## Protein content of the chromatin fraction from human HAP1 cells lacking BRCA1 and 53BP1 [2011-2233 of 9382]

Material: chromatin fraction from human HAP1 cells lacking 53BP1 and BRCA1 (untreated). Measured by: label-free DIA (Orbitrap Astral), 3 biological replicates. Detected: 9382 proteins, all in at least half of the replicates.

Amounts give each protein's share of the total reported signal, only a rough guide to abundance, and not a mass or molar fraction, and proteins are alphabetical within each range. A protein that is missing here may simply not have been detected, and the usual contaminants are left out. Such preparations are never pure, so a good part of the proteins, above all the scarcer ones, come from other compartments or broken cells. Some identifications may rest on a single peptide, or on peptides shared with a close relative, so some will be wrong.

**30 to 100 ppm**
ABI2
ADGB
AHCTF1
AKAP1
AKAP8
AKT1S1
ALDH5A1
ALDOC
ALKBH5
APPL1
ARHGAP1
ARL2
ARL2BP
ARPC1B
ATP5ME
ATP6AP2
ATP6V1H
BAZ2A
BCAT2
BDP1
BOLA3
BPNT1
CAPN2
CAPN3
CARM1
CCDC6
CCND3
CCNK
CCT6B
CDC123
CDC16
CDC40
CDC73
CDK4
CDK5
CDK6
CFAP298
CFDP1
CGGBP1
CHRAC1
CKAP2
CLASP2/CLASP1
CLN6
CMSS1
COA7
COPS3
CPNE1
CSNK1A1
CSNK2B
CTR9
CUL3
CWF19L1
CZIB
DCAF13
DCPS
DCTD
DDX20
DDX52
DHPS
DHTKD1
DYNC1LI2
EHMT1
EMC8
EML4
ENOPH1
ERO1A
EXOSC1
FAHD2A
FARP1
FASTKD5
FBXL13
FIS1
FKBP5
FLOT2
FLYWCH1/FLYWCH2
FTO
FTSJ3
FXR2
GALK2
GINS4
GRK2
GTF3C4
GYS1
HAX1
HEBP2
HEXB
HIP1
HLA-C
HMGCL
HMGN4
HP1BP3
HSD17B8
HSDL1
IGF2R
ILVBL
IMPA1
IRF2BP2
ISYNA1
ITPK1
KHDRBS3/KHDRBS1/KHDRBS2
KPNA1
KRT18
LDAH
LIG1
LUC7L3
MAPKAPK2/PRKX/MAPKAPK3
MAX
MEMO1
MEPCE
METAP2
MGAT2
MMGT1
MORF4L1
MORF4L2
MRPL37
MRPL47
MRPL54
MRPS26
MRPS33
MRRF
MTHFS
MTX2
NAA10
NAA25
NAP1L5
NARS2
NBN
NCBP3
NCKAP1
NCOA5
NDUFA6
NDUFAF3
NDUFS3
NECAP2
NFIB/NFIC/NFIA/…
NOC2L
NOP10
NOP16
NSMCE4A
NUBP1
NUCB2
NUDT1
OCLN
ORC2
OSBPL9
OTX1/OTX2
PCID2
PHF2/PHF8
PIK3C3
PINX1
PLIN3
PM20D2
POLA1
POLR1E
POLR1G
PPHLN1
PPIE
PPIL3
PPP1R10
PPP2R5C/PPP2R5D
PRRC2C
PSMD10
PSME3IP1
PTGES2
PUS7
PYM1
RBBP6
RBM42
RBX1
RDH13
REXO2
RFC2
RFT1
RHOG
RMDN3
RPL36AL
RPS6KA3
SCAF8
SCAMP3
SCARB1
SFXN1
SHTN1
SLC25A13
SMAD4
SMC5
SMN1
SNX1
SPTLC2
SRPK2
SRPRA
SSR3
STAMBP
STUB1
SUPV3L1
SUZ12
TBC1D1
TFB1M
THEM6
TIMELESS
TK1
TMTC3
TMX4
TPM2
TRIP12
TRIP6
TRMT1L
TRMT5
TSR1
UBA6
UBE3A
UBLCP1
UBR7
UCHL5
UCK2
URB1
UROD
WDR3
WDR33
XAB2
XPNPEP1
ZC3H13
ZFAND6
ZMAT2